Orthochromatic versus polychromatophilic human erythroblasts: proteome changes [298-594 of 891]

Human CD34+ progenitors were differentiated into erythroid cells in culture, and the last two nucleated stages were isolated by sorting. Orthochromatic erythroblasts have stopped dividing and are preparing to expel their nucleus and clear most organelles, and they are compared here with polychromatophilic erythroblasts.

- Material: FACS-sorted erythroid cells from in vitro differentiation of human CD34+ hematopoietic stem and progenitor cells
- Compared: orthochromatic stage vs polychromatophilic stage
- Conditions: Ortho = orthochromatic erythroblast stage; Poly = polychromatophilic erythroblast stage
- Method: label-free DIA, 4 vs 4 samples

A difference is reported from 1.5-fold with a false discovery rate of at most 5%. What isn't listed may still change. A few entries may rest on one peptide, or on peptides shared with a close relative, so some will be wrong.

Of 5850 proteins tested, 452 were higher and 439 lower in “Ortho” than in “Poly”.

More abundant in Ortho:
HECTD4: 2.3-fold; CA2: 2.3-fold; SLC35F6: 2.3-fold; EPB42: 2.3-fold; MTO1: 2.3-fold; CYSTM1: 2.3-fold; SEMA4D: 2.3-fold; RNF11: 2.2-fold; DDX31: 2.2-fold; PNP: 2.2-fold; TGFBRAP1: 2.2-fold; PRMT9: 2.2-fold; KIAA0513: 2.2-fold; VCF1: 2.2-fold; SLC16A1: 2.2-fold; SLC4A1: 2.2-fold; TERF2IP: 2.2-fold; TANK: 2.2-fold.
GDE1: 2.2-fold; PI4K2A: 2.1-fold; NT5C3A: 2.1-fold; BCAS2: 2.1-fold; HBP1: 2.1-fold; SLC6A19: 2.1-fold; MOSPD1: 2.1-fold; ZNF318: 2.1-fold; POLR2M: 2.1-fold; JMJD1C: 2.1-fold; GAPVD1: 2.1-fold; RRP36: 2.1-fold; ACTA2/ACTG2: 2.1-fold; GOLGA6L10: 2.1-fold; SEMA7A: 2.1-fold; UGDH: 2.1-fold; SEC14L1: 2.1-fold; PTMS: 2.1-fold.
ABHD4: 2.1-fold; PRDX5: 2.1-fold; TSPYL1: 2.1-fold; CLIC2: 2.1-fold; MICAL2: 2.1-fold; EIF2AK1: 2.1-fold; DMTN: 2.1-fold; APOE: 2.1-fold; STRADB: 2.1-fold; PNPLA2: 2.1-fold; AGO1: 2.1-fold; EPG5: 2.1-fold; H1-0: 2-fold; BCAM: 2-fold; ZFAND6: 2-fold; EFL1: 2-fold; TNS1: 2-fold; POLL: 2-fold.
GMPR2: 2-fold; FNBP1L: 2-fold; ITSN1: 2-fold; GTPBP2: 2-fold; KYAT1: 2-fold; MRPL32: 2-fold; STAT6: 2-fold; PHLPP2: 2-fold; DNAJB2: 2-fold; CMAS: 2-fold; WIPI1: 2-fold; ANXA3: 1.9-fold; NDRG4: 1.9-fold; HK1: 1.9-fold; ARHGEF37: 1.9-fold; SLC25A37: 1.9-fold; MED22: 1.9-fold; BNIP3L: 1.9-fold.
NIBAN1: 1.9-fold; TOP1MT: 1.9-fold; TOP1: 1.9-fold; ACSL6: 1.9-fold; PITHD1: 1.9-fold; RELCH: 1.9-fold; GCLC: 1.9-fold; SNX17: 1.9-fold; SIKE1: 1.9-fold; MAPKAPK3: 1.9-fold; GGACT: 1.9-fold; AMBRA1: 1.9-fold; CCDC18: 1.9-fold; PLEK2: 1.9-fold; H1-2: 1.9-fold; PRKCD: 1.9-fold; FTH1: 1.9-fold; H1-6: 1.9-fold.
MBP: 1.9-fold; CCDC186: 1.9-fold; PCYOX1L: 1.9-fold; ISCA1: 1.9-fold; PEF1: 1.9-fold; AKR1C2: 1.9-fold; BAD: 1.9-fold; POLG2: 1.9-fold; NCOA4: 1.9-fold; FKBP1A: 1.9-fold; MAPK7: 1.9-fold; CDC37L1: 1.9-fold; GABARAPL2: 1.8-fold; FAM83F: 1.8-fold; UBE2B: 1.8-fold; ZNFX1: 1.8-fold; PF4: 1.8-fold; SCAND1: 1.8-fold.
SLC18B1: 1.8-fold; NAPEPLD: 1.8-fold; GABPB1: 1.8-fold; TMEM115: 1.8-fold; CAMK1: 1.8-fold; MRPS21: 1.8-fold; GYPC: 1.8-fold; KHDC4: 1.8-fold; ALAS2: 1.8-fold; CHMP1B: 1.8-fold; SAMD9: 1.8-fold; ORM2: 1.8-fold; WDR91: 1.8-fold; ATG4A: 1.8-fold; ZFAND5: 1.8-fold; RAB3IP: 1.8-fold; CEP250: 1.8-fold; CCDC71L: 1.8-fold.
STX2: 1.8-fold; ADCK1: 1.8-fold; USP9X: 1.8-fold; UBE2O: 1.8-fold; SOX6: 1.8-fold; WDR26: 1.8-fold; TPRG1L: 1.8-fold; H1-10: 1.8-fold; MAP4K5: 1.8-fold; TNFSF13B: 1.8-fold; BIN3: 1.8-fold; NATD1: 1.8-fold; DCXR: 1.8-fold; KLHDC8B: 1.8-fold; BOLA3: 1.8-fold; KATNAL1: 1.8-fold; BSG: 1.8-fold; MARCHF8: 1.7-fold.
PUDP: 1.7-fold; CCDC22: 1.7-fold; TAX1BP3: 1.7-fold; CD58: 1.7-fold.

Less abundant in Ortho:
CDCA8: 2.2-fold; MBLAC2: 2.2-fold; MAP7: 2.1-fold; AMFR: 2.1-fold; POLR1B: 2.1-fold; INCENP: 2.1-fold; MTSS1: 2.1-fold; WDR36: 2.1-fold; NOC4L: 2.1-fold; TCF3: 2.1-fold; PRORP: 2.1-fold; MLH1: 2.1-fold; UTP6: 2.1-fold; FBXO22: 2.1-fold; NOL10: 2.1-fold; BAZ1A: 2.1-fold; KIF20A: 2.1-fold.
CEP41: 2.1-fold; HACL1: 2.1-fold; MED27: 2.1-fold; NDUFAF4: 2-fold; FAR1: 2-fold; MRTFB: 2-fold; TOP2B: 2-fold; CDCA2: 2-fold; RBM4B: 2-fold; NCOA6: 2-fold; STING1: 2-fold; TUBB2B: 2-fold; MIS18A: 2-fold; RNF169: 2-fold; DHRS13: 2-fold; HELLS: 2-fold; CD36: 2-fold.
CCDC82: 2-fold; NDC80: 2-fold; CAPRIN1: 2-fold; BYSL: 2-fold; XPNPEP3: 2-fold; IQGAP3: 2-fold; PXMP4: 2-fold; YTHDF2: 2-fold; NPAT: 2-fold; MCMBP: 2-fold; C1orf50: 2-fold; SLMAP: 2-fold; EHHADH: 2-fold; CRTAP: 2-fold; CIZ1: 2-fold; JADE2: 2-fold; TTC27: 1.9-fold.
ATAD2B: 1.9-fold; NOLC1: 1.9-fold; IMPDH2: 1.9-fold; HDAC4: 1.9-fold; LMO2: 1.9-fold; CHMP7: 1.9-fold; SPOUT1: 1.9-fold; IMPDH1: 1.9-fold; NUFIP2: 1.9-fold; LONP2: 1.9-fold; PDCD11: 1.9-fold; PLOD1: 1.9-fold; SPDL1: 1.9-fold; ERFE: 1.9-fold; YTHDF3: 1.9-fold; SHCBP1: 1.9-fold; MCRIP1: 1.9-fold.
PRKCB: 1.9-fold; KIF23: 1.9-fold; APLP2: 1.9-fold; SPINT2: 1.9-fold; DCTPP1: 1.9-fold; PSME3: 1.9-fold; POFUT1: 1.9-fold; H6PD: 1.9-fold; WDR75: 1.9-fold; DCUN1D5: 1.9-fold; SSBP4: 1.9-fold; PIH1D1: 1.9-fold; SLC38A5: 1.8-fold; TOP2A: 1.8-fold; TCF12: 1.8-fold; PPHLN1: 1.8-fold; TTC38: 1.8-fold.
FAM3A: 1.8-fold; SRFBP1: 1.8-fold; MTFR2: 1.8-fold; TRAPPC2L: 1.8-fold; UTP14A: 1.8-fold; WDR74: 1.8-fold; UBAP2: 1.8-fold; IMP3: 1.8-fold; DNAJC17: 1.8-fold; CTNNA1: 1.8-fold; PUS7: 1.8-fold; DDX10: 1.8-fold; RBMS1: 1.8-fold; KIF2C: 1.8-fold; PM20D2: 1.8-fold; PEX14: 1.8-fold; STRBP: 1.8-fold.
NOL9: 1.8-fold; LDB1: 1.8-fold; RCL1: 1.8-fold; AFG1L: 1.8-fold; DUT: 1.8-fold; RIPOR1: 1.8-fold; RAD51AP1: 1.8-fold; PI4KB: 1.8-fold; ORC3: 1.8-fold; RFXAP: 1.8-fold; TACC1: 1.8-fold; GPAT4: 1.8-fold; PWP2: 1.8-fold; ECE1: 1.8-fold; MDN1: 1.8-fold; EMG1: 1.8-fold; PDXDC1: 1.8-fold.
TIMM8B: 1.8-fold; LIG1: 1.8-fold; NSD3: 1.8-fold; NOP2: 1.8-fold; XXYLT1: 1.8-fold; NOC2L: 1.8-fold; BMS1: 1.8-fold; UTP11: 1.8-fold; PBK: 1.7-fold; MKNK2: 1.7-fold; SPTLC2: 1.7-fold; CHTF8: 1.7-fold; HGFAC: 1.7-fold; RING1: 1.7-fold; PPID: 1.7-fold; CRACD: 1.7-fold; NEURL4: 1.7-fold.
WDR12: 1.7-fold; SPIN1: 1.7-fold; KLF13: 1.7-fold; TJP2: 1.7-fold; DNMT1: 1.7-fold; NMD3: 1.7-fold; RBM34: 1.7-fold; ARID2: 1.7-fold; RBM6: 1.7-fold; COA4: 1.7-fold; GFI1B: 1.7-fold; RRP7A: 1.7-fold; SRSF9: 1.7-fold.